Title: LGR5 (Leucine-rich repeat-containing G-protein coupled receptor 5) in Homo sapiens

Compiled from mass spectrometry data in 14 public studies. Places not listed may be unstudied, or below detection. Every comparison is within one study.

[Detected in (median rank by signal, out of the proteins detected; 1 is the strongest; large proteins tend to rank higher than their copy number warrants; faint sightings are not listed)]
* Ewing sarcoma cells [rank 3400 of 7300 (1 study)]
* colon organoids [rank 3500 of 7500 (1 study)]
* LS174T cells [rank 3300 of 6000 (1 study)]
* TT cells [rank 4900 of 8100 (1 study)]
* SH-SY5Y cells [rank 5300 of 8400 (1 study)]

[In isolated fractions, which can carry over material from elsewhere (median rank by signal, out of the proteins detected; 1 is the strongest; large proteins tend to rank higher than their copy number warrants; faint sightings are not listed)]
* SH-SY5Y cells, plasma membrane [rank 1300 of 4600 (1 study)]

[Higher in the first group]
* human Huh7 hepatoma cells | 1 mM FAC vs untreated | 2.2x (n=4)
* human Huh7 hepatoma cells | 10 mM FAC vs untreated | 3.9x (n=4)
* human Huh7 hepatoma cells | 1 mM FAC with copper vs untreated | 2.6x (n=4)
* human Huh7 hepatoma cells | 10 mM FAC with copper vs untreated | 3.3x (n=4)
* human ReNcell neural stem cells differentiated into neurons | day 18 vs day 0 of neuronal induction, 3D culture | 1.7x (n=2)
* human SH-SY5Y neuroblastoma cells | retinoic acid in 10% FBS for 6 days vs undifferentiated | quantified only in high RA d6 (n=3)
* human SH-SY5Y neuroblastoma cells | retinoic acid then retinoic acid plus TPA in 10% FBS for 6 days vs undifferentiated | quantified only in high RA/TPA d6 (n=3)
* human SU-DHL-6 diffuse large B cell lymphoma cells | EZH2 inhibitor vs DMSO | 2.8x (n=4)
* human SU-DHL-6 diffuse large B cell lymphoma cells | DOT1L inhibitor plus EZH2 inhibitor vs DMSO | 2.4x (n=4)

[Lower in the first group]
* differentiated epithelial cells of human colon organoids grown in vitro vs stem cells of human colon organoids grown in vitro | differentiated cells vs stem cells | 2.8x (n=3)
* goblet cells of human colon organoids grown in vitro vs stem cells of human colon organoids grown in vitro | goblet cells vs stem cells | 1.6x (n=3)
* human HepG2 hepatoma cells | acetaminophen plus interleukin-6 vs interleukin-6 alone | 3.2x (n=3)
* human HepG2 hepatoma cells | diclofenac plus interleukin-6 vs interleukin-6 alone | 2.4x (n=3)
* human HepG2 hepatoma cells | acetaminophen vs DMSO vehicle | 2.4x (n=3)
* human HepG2 hepatoma cells | diclofenac vs DMSO vehicle | 2.4x (n=3)
* human PC-3 prostate cancer cells | β-boswellic acid (50 µM, 48 h) vs untreated | 3.5x (n=3)
* human ReNcell neural stem cells differentiated into neurons | day 8 vs day 0 of neuronal induction, 2D culture | 1.4x (n=2)
* human SH-SY5Y neuroblastoma cells | 3% FBS vs 10% FBS, both with retinoic acid for 6 days | quantified only in high RA d6 (n=3)
* human SW1222 colorectal cancer cells | hypoxia vs normoxia, both at pH 7.4 | 2.4x (n=3)
* human UM-Chor1 chordoma cells expressing Cas9 | TBXT-inhibiting DARPin D4 vs control DARPin E3_5, both with non-targeting sgRNA | quantified only in control (n=3)
* human UM-Chor1 chordoma cells expressing Cas9 | TBXT-inhibiting DARPin D4 vs control DARPin E3_5, both with IGFBP3 knockout | quantified only in IGFBP3 KO (n=3)